== Streptomyces coelicolor SCO0388, Uncharacterized protein ==

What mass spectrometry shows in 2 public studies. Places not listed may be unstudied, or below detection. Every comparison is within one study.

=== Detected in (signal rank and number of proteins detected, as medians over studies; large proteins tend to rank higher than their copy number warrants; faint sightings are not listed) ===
- cultured cells | no. 1100 of 2100 (2 studies, 970 to 1200)

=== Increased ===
- Streptomyces coelicolor colonies grown on SFM agar | strain 8H1B vs wild type | 1.7× (n=3)
- Streptomyces coelicolor colonies grown on SFM agar | strain 9H1B vs wild type | 1.5× (n=3)